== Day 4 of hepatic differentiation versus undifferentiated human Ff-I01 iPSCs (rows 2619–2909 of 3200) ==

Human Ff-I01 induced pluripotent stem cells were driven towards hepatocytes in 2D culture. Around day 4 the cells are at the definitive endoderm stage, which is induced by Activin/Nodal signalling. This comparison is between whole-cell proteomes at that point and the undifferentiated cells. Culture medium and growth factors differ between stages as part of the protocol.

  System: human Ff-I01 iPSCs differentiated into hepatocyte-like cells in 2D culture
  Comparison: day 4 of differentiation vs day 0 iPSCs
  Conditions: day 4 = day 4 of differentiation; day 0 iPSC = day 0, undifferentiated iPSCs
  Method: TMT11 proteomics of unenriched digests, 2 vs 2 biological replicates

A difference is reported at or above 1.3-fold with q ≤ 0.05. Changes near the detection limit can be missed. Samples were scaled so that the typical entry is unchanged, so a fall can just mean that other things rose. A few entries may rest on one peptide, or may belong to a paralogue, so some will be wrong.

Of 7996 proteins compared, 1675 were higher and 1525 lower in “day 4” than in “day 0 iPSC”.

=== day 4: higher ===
  PRODH (Proline dehydrogenase 1, mitochondrial) — 1.6×, 2/2 agree
  STX7 (Syntaxin-7) — 1.6×, 2/2 agree
  EPN3 (Epsin-3) — 1.6×, 2/2 agree
  TOMM5 (Mitochondrial import receptor subunit TOM5 homolog) — 1.6×, 2/2 agree
  ILKAP (Integrin-linked kinase-associated serine/threonine phosphatase 2C) — 1.6×, 2/2 agree
  INA (Alpha-internexin) — 1.6×, 2/2 agree
  PRKAB2 (5'-AMP-activated protein kinase subunit beta-2) — 1.6×, 2/2 agree
  HMOX1 (Heme oxygenase 1) — 1.6×, 2/2 agree
  ENTPD5 (Ectonucleoside triphosphate diphosphohydrolase 5) — 1.6×, 2/2 agree
  TCP11L1 (T-complex protein 11-like protein 1) — 1.6×, 2/2 agree
  SYNGR1 (Synaptogyrin-1) — 1.6×, 2/2 agree
  SLC11A2 (Natural resistance-associated macrophage protein 2) — 1.6×, 2/2 agree
  VDAC3 (Voltage-dependent anion-selective channel protein 3) — 1.6×, 2/2 agree
  PLOD3 (Multifunctional procollagen lysine hydroxylase and glycosyltransferase LH3) — 1.6×, 2/2 agree
  MMP15 (Matrix metalloproteinase-15) — 1.6×, 2/2 agree
  UBE3C (Ubiquitin-protein ligase E3C) — 1.6×, 2/2 agree
  TMC7 (Transmembrane channel-like protein 7) — 1.6×, 2/2 agree
  SCARB1 (Scavenger receptor class B member 1) — 1.6×, 2/2 agree
  PTRH2 (Peptidyl-tRNA hydrolase 2, mitochondrial) — 1.6×, 2/2 agree
  FOXRED2 (FAD-dependent oxidoreductase domain-containing protein 2) — 1.6×, 2/2 agree
  HEMK2 (Methyltransferase HEMK2) — 1.6×, 2/2 agree
  NUMB (Protein numb homolog) — 1.6×, 2/2 agree
  LAMA1 (Laminin subunit alpha-1) — 1.6×, 2/2 agree
  RTCA (RNA 3'-terminal phosphate cyclase) — 1.6×, 2/2 agree
  FSAF1 (40S small subunit processome assembly factor 1) — 1.6×, 2/2 agree
  APLP2 (Amyloid beta precursor like protein 2) — 1.6×, 2/2 agree
  ITGAV (Integrin alpha-V) — 1.6×, 2/2 agree
  NOP58 (Nucleolar protein 58) — 1.6×, 2/2 agree
  ACBD3 (Golgi resident protein GCP60) — 1.6×, 2/2 agree
  ZNF521 (Zinc finger protein 521) — 1.6×, 2/2 agree
  SAMD1 (Sterile alpha motif domain-containing protein 1) — 1.6×, 2/2 agree
  FRG1 (Protein FRG1) — 1.6×, 2/2 agree
  NUFIP2 (FMR1-interacting protein NUFIP2) — 1.6×, 2/2 agree
  OTULIN (Ubiquitin thioesterase otulin) — 1.6×, 2/2 agree
  PATJ (InaD-like protein) — 1.6×, 2/2 agree
  WFS1 (Wolframin) — 1.6×, 2/2 agree
  ALG6 (Dolichyl pyrophosphate Man9GlcNAc2 alpha-1,3-glucosyltransferase) — 1.6×, 2/2 agree
  DIABLO (Diablo IAP-binding mitochondrial protein) — 1.6×, 2/2 agree
  CTBS (Di-N-acetylchitobiase) — 1.6×, 2/2 agree
  ASPH (Aspartyl/asparaginyl beta-hydroxylase) — 1.6×, 2/2 agree
  SPIN1 (Spindlin-1) — 1.6×, 2/2 agree
  TFG (Protein TFG) — 1.6×, 2/2 agree
  HEBP2 (Heme-binding protein 2) — 1.6×, 2/2 agree
  PATZ1 (POZ-, AT hook-, and zinc finger-containing protein 1) — 1.6×, 2/2 agree
  SPNS1 (Protein spinster homolog 1) — 1.6×, 2/2 agree
  SPTLC1 (Serine palmitoyltransferase 1) — 1.6×, 2/2 agree
  ZNF622 (Cytoplasmic 60S subunit biogenesis factor ZNF622) — 1.6×, 2/2 agree
  SNX19 (Sorting nexin-19) — 1.6×, 2/2 agree
  ENO1 (Alpha-enolase) — 1.6×, 2/2 agree
  ENPP4 (Bis(5'-adenosyl)-triphosphatase ENPP4) — 1.6×, 2/2 agree
  ARGLU1 (Arginine and glutamate-rich protein 1) — 1.6×, 2/2 agree
  ANKLE2 (Ankyrin repeat and LEM domain-containing protein 2) — 1.6×, 2/2 agree
  KIAA2013 (Uncharacterized protein KIAA2013) — 1.6×, 2/2 agree
  SYNJ2BP (Synaptojanin-2-binding protein) — 1.6×, 2/2 agree
  ERF (ETS domain-containing transcription factor ERF) — 1.6×, 2/2 agree
  RAB35 (Ras-related protein Rab-35) — 1.6×, 2/2 agree
  KDSR (3-ketodihydrosphingosine reductase) — 1.6×, 2/2 agree
  RMND1 (Required for meiotic nuclear division protein 1 homolog) — 1.6×, 2/2 agree
  ARSA (Arylsulfatase A) — 1.6×, 2/2 agree
  PRKAR2A (cAMP-dependent protein kinase type II-alpha regulatory subunit) — 1.6×, 2/2 agree
  FLVCR1 (Choline/ethanolamine transporter FLVCR1) — 1.6×, 2/2 agree
  THUMPD1 (THUMP domain-containing protein 1) — 1.6×, 2/2 agree
  ISG15 (Ubiquitin-like protein ISG15) — 1.6×, 2/2 agree
  ESYT1 (Extended synaptotagmin-1) — 1.6×, 2/2 agree
  FADS2 (Acyl-CoA 6-desaturase) — 1.6×, 2/2 agree
  RAB3D (Ras-related protein Rab-3D) — 1.6×, 2/2 agree
  ALKBH2 (Alpha-ketoglutarate-dependent dioxygenase alkB homolog 2) — 1.6×, 2/2 agree
  TCTN3 (Tectonic-3) — 1.6×, 2/2 agree
  FABP5 (Fatty acid-binding protein 5) — 1.6×, 2/2 agree
  ARHGAP5 (Rho GTPase-activating protein 5) — 1.5×, 2/2 agree
  ALS2 (Alsin) — 1.5×, 2/2 agree
  DHDDS (Dehydrodolichyl diphosphate synthase complex subunit DHDDS) — 1.5×, 2/2 agree
  CHD4 (Chromodomain-helicase-DNA-binding protein 4) — 1.5×, 2/2 agree
  RAB3B (Ras-related protein Rab-3B) — 1.5×, 2/2 agree
  ACTG1 (Actin, cytoplasmic 2) — 1.5×, 2/2 agree
  BCAP29 (B-cell receptor-associated protein 29) — 1.5×, 2/2 agree
  CTTNBP2NL (CTTNBP2 N-terminal-like protein) — 1.5×, 2/2 agree
  EPHB4 (Ephrin type-B receptor 4) — 1.5×, 2/2 agree
  H1-2 (Histone H1.2) — 1.5×, 2/2 agree
  HSPA12A (Heat shock 70 kDa protein 12A) — 1.5×, 2/2 agree
  B4GALT7 (Beta-1,4-galactosyltransferase 7) — 1.5×, 2/2 agree
  IQGAP1 (Ras GTPase-activating-like protein IQGAP1) — 1.5×, 2/2 agree
  FLII (Protein flightless-1 homolog) — 1.5×, 2/2 agree
  DHX16 (Pre-mRNA-splicing factor ATP-dependent RNA helicase DHX16) — 1.5×, 2/2 agree
  RBM3 (RNA-binding protein 3) — 1.5×, 2/2 agree
  MSI1 (RNA-binding protein Musashi homolog 1) — 1.5×, 2/2 agree
  ZFPL1 (Zinc finger protein-like 1) — 1.5×, 2/2 agree
  TIGAR (Fructose-2,6-bisphosphatase TIGAR) — 1.5×, 2/2 agree
  FKBP2 (Peptidyl-prolyl cis-trans isomerase FKBP2) — 1.5×, 2/2 agree
  DPM1 (Dolichol-phosphate mannosyltransferase subunit 1) — 1.5×, 2/2 agree
  PPL (Periplakin) — 1.5×, 2/2 agree
  PDP1 ([Pyruvate dehydrogenase [acetyl-transferring]]-phosphatase 1, mitochondrial) — 1.5×, 2/2 agree
  RAB11FIP1 (Rab11 family-interacting protein 1) — 1.5×, 2/2 agree
  PNPLA8 (Calcium-independent phospholipase A2-gamma) — 1.5×, 2/2 agree
  TUBB6 (Tubulin beta-6 chain) — 1.5×, 2/2 agree
  SEC24B (Protein transport protein Sec24B) — 1.5×, 2/2 agree
  MPP1 (55 kDa erythrocyte membrane protein) — 1.5×, 2/2 agree
  TTC9C (Tetratricopeptide repeat protein 9C) — 1.5×, 2/2 agree
  PABIR1 (PPP2R1A-PPP2R2A-interacting phosphatase regulator 1) — 1.5×, 2/2 agree
  CCDC51 (Mitochondrial potassium channel) — 1.5×, 2/2 agree
  PIGU (GPI-anchor transamidase component PIGU) — 1.5×, 2/2 agree
  SECISBP2 (Selenocysteine insertion sequence-binding protein 2) — 1.5×, 2/2 agree
  POM121C (Nuclear envelope pore membrane protein POM 121C) — 1.5×, 2/2 agree
  VAT1 (Synaptic vesicle membrane protein VAT-1 homolog) — 1.5×, 2/2 agree
  BCL9L (B-cell CLL/lymphoma 9-like protein) — 1.5×, 2/2 agree
  MMTAG2 (Multiple myeloma tumor-associated protein 2) — 1.5×, 2/2 agree
  SSFA2 (Sperm-specific antigen 2) — 1.5×, 2/2 agree
  POLR1E (DNA-directed RNA polymerase I subunit RPA49) — 1.5×, 2/2 agree
  UGGT2 (UDP-glucose:glycoprotein glucosyltransferase 2) — 1.5×, 2/2 agree
  ANPEP (Aminopeptidase N) — 1.5×, 2/2 agree
  OSBPL8 (Oxysterol-binding protein-related protein 8) — 1.5×, 2/2 agree
  CBFB (Core-binding factor subunit beta) — 1.5×, 2/2 agree
  ZNF609 (Zinc finger protein 609) — 1.5×, 2/2 agree
  DCTN6 (Dynactin subunit 6) — 1.5×, 2/2 agree
  NEU1 (Sialidase-1) — 1.5×, 2/2 agree
  GLO1 (Lactoylglutathione lyase) — 1.5×, 2/2 agree
  FAM91A1 (Protein FAM91A1) — 1.5×, 2/2 agree
  YY1 (Transcriptional repressor protein YY1) — 1.5×, 2/2 agree
  STX17 (Syntaxin-17) — 1.5×, 2/2 agree
  SUCLG1 (Succinate--CoA ligase [ADP/GDP-forming] subunit alpha, mitochondrial) — 1.5×, 2/2 agree
  PPP1R9B (Neurabin-2) — 1.5×, 2/2 agree
  TBC1D5 (TBC1 domain family member 5) — 1.5×, 2/2 agree
  NRP2 (Neuropilin-2) — 1.5×, 2/2 agree
  RTN3 (Reticulon-3) — 1.5×, 2/2 agree
  FAM83B (Protein FAM83B) — 1.5×, 2/2 agree
  CCDC22 (Coiled-coil domain-containing protein 22) — 1.5×, 2/2 agree
  BRD2 (Bromodomain-containing protein 2) — 1.5×, 2/2 agree
  PCYT2 (Ethanolamine-phosphate cytidylyltransferase) — 1.5×, 2/2 agree
  PRDX1 (Peroxiredoxin-1) — 1.5×, 2/2 agree
  PDHB (Pyruvate dehydrogenase E1 component subunit beta, mitochondrial) — 1.5×, 2/2 agree
  APTX (Aprataxin) — 1.5×, 2/2 agree
  EPM2AIP1 (EPM2A-interacting protein 1) — 1.5×, 2/2 agree
  DLG3 (Disks large homolog 3) — 1.5×, 2/2 agree
  SFXN1 (Sideroflexin-1) — 1.5×, 2/2 agree
  KIF5C (Kinesin heavy chain isoform 5C) — 1.5×, 2/2 agree
  EMC8 (ER membrane protein complex subunit 8) — 1.5×, 2/2 agree
  ABITRAM (Protein Abitram) — 1.5×, 2/2 agree
  TM9SF3 (Transmembrane 9 superfamily member 3) — 1.5×, 2/2 agree
  PIEZO1 (Piezo-type mechanosensitive ion channel component 1) — 1.5×, 2/2 agree
  TMEM70 (Transmembrane protein 70, mitochondrial) — 1.5×, 2/2 agree
  RBM24 (RNA-binding protein 38) — 1.5×, 2/2 agree
  GGCX (Vitamin K-dependent gamma-carboxylase) — 1.5×, 2/2 agree
  CYP20A1 (Cytochrome P450 20A1) — 1.5×, 2/2 agree
  FASTKD5 (FAST kinase domain-containing protein 5, mitochondrial) — 1.5×, 2/2 agree
  TJAP1 (Tight junction-associated protein 1) — 1.5×, 2/2 agree
  FLYWCH2 (FLYWCH family member 2) — 1.5×, 2/2 agree

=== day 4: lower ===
  QKI (KH domain-containing RNA-binding protein QKI) — 1.4×, 2/2 agree
  ALDH16A1 (Aldehyde dehydrogenase family 16 member A1) — 1.4×, 2/2 agree
  TCEAL4 (Transcription elongation factor A protein-like 4) — 1.4×, 2/2 agree
  ANAPC4 (Anaphase-promoting complex subunit 4) — 1.4×, 2/2 agree
  TRIOBP (TRIO and F-actin-binding protein) — 1.4×, 2/2 agree
  OSBPL11 (Oxysterol-binding protein-related protein 11) — 1.4×, 2/2 agree
  IARS1 (Isoleucine--tRNA ligase, cytoplasmic) — 1.4×, 2/2 agree
  RAB3GAP2 (Rab3 GTPase-activating protein non-catalytic subunit) — 1.4×, 2/2 agree
  SNX12 (Sorting nexin-12) — 1.4×, 2/2 agree
  ELP4 (Elongator complex protein 4) — 1.4×, 2/2 agree
  TUBA1B (Tubulin alpha-1B chain) — 1.4×, 2/2 agree
  RPRD2 (Regulation of nuclear pre-mRNA domain-containing protein 2) — 1.4×, 2/2 agree
  DCTD (Deoxycytidylate deaminase) — 1.4×, 2/2 agree
  MFN2 (Mitofusin-2) — 1.4×, 2/2 agree
  BABAM1 (BRISC and BRCA1-A complex member 1) — 1.4×, 2/2 agree
  MAT2B (Methionine adenosyltransferase 2 subunit beta) — 1.4×, 2/2 agree
  USP48 (Ubiquitin carboxyl-terminal hydrolase 48) — 1.4×, 2/2 agree
  GLRX5 (Glutaredoxin-related protein 5, mitochondrial) — 1.4×, 2/2 agree
  SETD2 (Histone-lysine N-methyltransferase SETD2) — 1.4×, 2/2 agree
  KMT2B (Histone-lysine N-methyltransferase 2B) — 1.4×, 2/2 agree
  SLC12A2 (Solute carrier family 12 member 2) — 1.4×, 2/2 agree
  UQCRB (Cytochrome b-c1 complex subunit 7) — 1.4×, 2/2 agree
  CYC1 (Cytochrome c1, heme protein, mitochondrial) — 1.4×, 2/2 agree
  PDCD5 (Programmed cell death protein 5) — 1.4×, 2/2 agree
  AKR7A2 (Aflatoxin B1 aldehyde reductase member 2) — 1.4×, 2/2 agree
  ZFAND5 (AN1-type zinc finger protein 5) — 1.4×, 2/2 agree
  EGFR (Epidermal growth factor receptor) — 1.4×, 2/2 agree
  RBX1 (E3 ubiquitin-protein ligase RBX1) — 1.4×, 2/2 agree
  HN1 (Hematological and neurological expressed 1 protein) — 1.4×, 2/2 agree
  MAEA (Macrophage erythroblast attacher) — 1.4×, 2/2 agree
  UBFD1 (Ubiquitin domain-containing protein UBFD1) — 1.4×, 2/2 agree
  XPO1 (Exportin-1) — 1.4×, 2/2 agree
  EIF4ENIF1 (Eukaryotic translation initiation factor 4E transporter) — 1.4×, 2/2 agree
  SMS (Spermine synthase) — 1.4×, 2/2 agree
  DDX6 (Probable ATP-dependent RNA helicase DDX6) — 1.4×, 2/2 agree
  UBTD2 (Ubiquitin domain-containing protein 2) — 1.4×, 2/2 agree
  SLC16A1 (Monocarboxylate transporter 1) — 1.4×, 2/2 agree
  RANBP1 (Ran-specific GTPase-activating protein) — 1.4×, 2/2 agree
  ACACA (Acetyl-CoA carboxylase 1) — 1.4×, 2/2 agree
  ATAD2B (ATPase family AAA domain-containing protein 2B) — 1.4×, 2/2 agree
  HOMER1 (Homer protein homolog 1) — 1.4×, 2/2 agree
  BLMH (Bleomycin hydrolase) — 1.4×, 2/2 agree
  WAPL (Wings apart-like protein homolog) — 1.4×, 2/2 agree
  CEP63 (Centrosomal protein of 63 kDa) — 1.4×, 2/2 agree
  ARF6 (ADP-ribosylation factor 6) — 1.4×, 2/2 agree
  XRCC5 (X-ray repair cross-complementing protein 5) — 1.4×, 2/2 agree
  LMO7 (LIM domain only protein 7) — 1.4×, 2/2 agree
  HSPA4 (Heat shock 70 kDa protein 4) — 1.4×, 2/2 agree
  NIF3L1 (NIF3-like protein 1) — 1.4×, 2/2 agree
  PRDX3 (Thioredoxin-dependent peroxide reductase, mitochondrial) — 1.4×, 2/2 agree
  PLD3 (5'-3' exonuclease PLD3) — 1.4×, 2/2 agree
  RNF220 (E3 ubiquitin-protein ligase RNF220) — 1.4×, 2/2 agree
  GTF3C5 (General transcription factor 3C polypeptide 5) — 1.4×, 2/2 agree
  THADA (tRNA (32-2'-O)-methyltransferase regulator THADA) — 1.4×, 2/2 agree
  GTF3C3 (General transcription factor 3C polypeptide 3) — 1.4×, 2/2 agree
  VPS8 (Vacuolar protein sorting-associated protein 8 homolog) — 1.4×, 2/2 agree
  SPATA20 (Spermatogenesis-associated protein 20) — 1.4×, 2/2 agree
  TWF1 (Twinfilin-1) — 1.4×, 2/2 agree
  SHMT1 (Serine hydroxymethyltransferase, cytosolic) — 1.4×, 2/2 agree
  SMARCE1 (SWI/SNF-related matrix-associated actin-dependent regulator of chromatin subfamily E member 1) — 1.4×, 2/2 agree
  ST6GAL1 (Beta-galactoside alpha-2,6-sialyltransferase 1) — 1.4×, 2/2 agree
  NISCH (Nischarin) — 1.4×, 2/2 agree
  RAB3GAP1 (Rab3 GTPase-activating protein catalytic subunit) — 1.4×, 2/2 agree
  CARM1 (Histone-arginine methyltransferase CARM1) — 1.4×, 2/2 agree
  MSTO1 (Protein misato homolog 1) — 1.4×, 2/2 agree
  NRBP1 (Nuclear receptor-binding protein) — 1.4×, 2/2 agree
  IQGAP2 (Ras GTPase-activating-like protein IQGAP2) — 1.4×, 2/2 agree
  MMUT (Methylmalonyl-CoA mutase, mitochondrial) — 1.4×, 2/2 agree
  NQO1 (NAD(P)H dehydrogenase [quinone] 1) — 1.4×, 2/2 agree
  EEF1B2 (Elongation factor 1-beta) — 1.4×, 2/2 agree
  MYD88 (Myeloid differentiation primary response protein MyD88) — 1.4×, 2/2 agree
  URB2 (Unhealthy ribosome biogenesis protein 2 homolog) — 1.4×, 2/2 agree
  EEF1E1 (Eukaryotic translation elongation factor 1 epsilon-1) — 1.4×, 2/2 agree
  GIGYF1 (GRB10-interacting GYF protein 1) — 1.4×, 2/2 agree
  NIT2 (Omega-amidase NIT2) — 1.4×, 2/2 agree
  OGDH (2-oxoglutarate dehydrogenase complex component E1) — 1.4×, 2/2 agree
  XPNPEP1 (Xaa-Pro aminopeptidase 1) — 1.4×, 2/2 agree
  SCAI (Protein SCAI) — 1.4×, 2/2 agree
  ACAA1 (3-ketoacyl-CoA thiolase, peroxisomal) — 1.4×, 2/2 agree
  NDUFA6 (NADH dehydrogenase [ubiquinone] 1 alpha subcomplex subunit 6) — 1.4×, 2/2 agree
  UQCRH (Cytochrome b-c1 complex subunit 6, mitochondrial) — 1.4×, 2/2 agree
  SH3GL1 (Endophilin-A2) — 1.4×, 2/2 agree
  NUDT16 (U8 snoRNA-decapping enzyme) — 1.4×, 2/2 agree
  HAT1 (Histone acetyltransferase type B catalytic subunit) — 1.4×, 2/2 agree
  ATRX (Transcriptional regulator ATRX) — 1.4×, 2/2 agree
  SS18 (Protein SSXT) — 1.4×, 2/2 agree
  TRMT1 (tRNA (guanine(26)-N(2))-dimethyltransferase) — 1.4×, 2/2 agree
  VRTN (Vertnin) — 1.4×, 2/2 agree
  PAPOLA (Poly(A) polymerase alpha) — 1.4×, 2/2 agree
  PSME3 (Proteasome activator complex subunit 3) — 1.4×, 2/2 agree
  WDR91 (WD repeat-containing protein 91) — 1.4×, 2/2 agree
  ISCA2 (Iron-sulfur cluster assembly 2 homolog, mitochondrial) — 1.4×, 2/2 agree
  PNISR (Arginine/serine-rich protein PNISR) — 1.4×, 2/2 agree
  DYNC2H1 (Cytoplasmic dynein 2 heavy chain 1) — 1.4×, 2/2 agree
  PKN1 (Serine/threonine-protein kinase N1) — 1.4×, 2/2 agree
  DYNLT1 (Dynein light chain Tctex-type 1) — 1.4×, 2/2 agree
  DNM1L (Dynamin-1-like protein) — 1.4×, 2/2 agree
  ARIH2 (E3 ubiquitin-protein ligase ARIH2) — 1.4×, 2/2 agree
  HIKESHI (Protein Hikeshi) — 1.4×, 2/2 agree
  METTL1 (tRNA (guanine-N(7)-)-methyltransferase) — 1.4×, 2/2 agree
  TRAPPC2L (Trafficking protein particle complex subunit 2-like protein) — 1.4×, 2/2 agree
  FAM98A (Protein FAM98A) — 1.4×, 2/2 agree
  PEA15 (Astrocytic phosphoprotein PEA-15) — 1.4×, 2/2 agree
  PPM1A (Protein phosphatase 1A) — 1.4×, 2/2 agree
  ADI1 (Acireductone dioxygenase) — 1.4×, 2/2 agree
  ARHGAP1 (Rho GTPase-activating protein 1) — 1.4×, 2/2 agree
  STAT5B (Signal transducer and activator of transcription 5B) — 1.4×, 2/2 agree
  LTA4H (Leukotriene A-4 hydrolase) — 1.4×, 2/2 agree
  NOLC1 (Nucleolar and coiled-body phosphoprotein 1) — 1.4×, 2/2 agree
  THAP11 (THAP domain-containing protein 11) — 1.4×, 2/2 agree
  POLR2H (DNA-directed RNA polymerases I, II, and III subunit RPABC3) — 1.4×, 2/2 agree
  TCEB2 (Transcription elongation factor B polypeptide 2) — 1.4×, 2/2 agree
  MKLN1 (Muskelin) — 1.4×, 2/2 agree
  PRORP (Mitochondrial ribonuclease P catalytic subunit) — 1.4×, 2/2 agree
  FUCA2 (Plasma alpha-L-fucosidase) — 1.4×, 2/2 agree
  DDX51 (ATP-dependent RNA helicase DDX51) — 1.4×, 2/2 agree
  ANAPC5 (Anaphase-promoting complex subunit 5) — 1.4×, 2/2 agree
  ATG3 (Ubiquitin-like-conjugating enzyme ATG3) — 1.4×, 2/2 agree
  MMS19 (MMS19 nucleotide excision repair protein homolog) — 1.4×, 2/2 agree
  ARPP19 (cAMP-regulated phosphoprotein 19) — 1.4×, 2/2 agree
  SKIC3 (Superkiller complex protein 3) — 1.4×, 2/2 agree
  RABGAP1 (Rab GTPase-activating protein 1) — 1.4×, 2/2 agree
  OPLAH (5-oxoprolinase) — 1.4×, 2/2 agree
  SMAD4 (Mothers against decapentaplegic homolog) — 1.4×, 2/2 agree
  SNTB2 (Beta-2-syntrophin) — 1.4×, 2/2 agree
  SNX9 (Sorting nexin-9) — 1.4×, 2/2 agree
  DIP2B (Disco-interacting protein 2 homolog B) — 1.4×, 2/2 agree
  UBE2Z (Ubiquitin-conjugating enzyme E2 Z) — 1.4×, 2/2 agree
  USP7 (Ubiquitin carboxyl-terminal hydrolase 7) — 1.4×, 2/2 agree
  OSBPL9 (Oxysterol-binding protein) — 1.4×, 2/2 agree
  DAXX (Death domain-associated protein 6) — 1.4×, 2/2 agree
  MRPL39 (Large ribosomal subunit protein mL39) — 1.4×, 2/2 agree
  POU2F1 (POU domain, class 2, transcription factor 1) — 1.4×, 2/2 agree
  EPRS1 (Bifunctional glutamate/proline--tRNA ligase) — 1.4×, 2/2 agree
  POLR2L (DNA-directed RNA polymerases I, II, and III subunit RPABC5) — 1.4×, 2/2 agree
  TASOR (Protein TASOR) — 1.4×, 2/2 agree
  WASF2 (Actin-binding protein WASF2) — 1.4×, 2/2 agree
  DERA (Deoxyribose-phosphate aldolase) — 1.4×, 2/2 agree
  MYL12A (Myosin regulatory light chain 12A) — 1.4×, 2/2 agree
  MRPL47 (Large ribosomal subunit protein uL29m) — 1.4×, 2/2 agree
  CYP2S1 (Cytochrome P450 2S1) — 1.4×, 2/2 agree
  CEBPZ (CCAAT/enhancer-binding protein zeta) — 1.4×, 2/2 agree
  LRRC40 (Leucine-rich repeat-containing protein 40) — 1.4×, 2/2 agree
  RAN (GTP-binding nuclear protein Ran) — 1.4×, 2/2 agree
  FGD4 (FYVE, RhoGEF and PH domain-containing protein 4) — 1.4×, 2/2 agree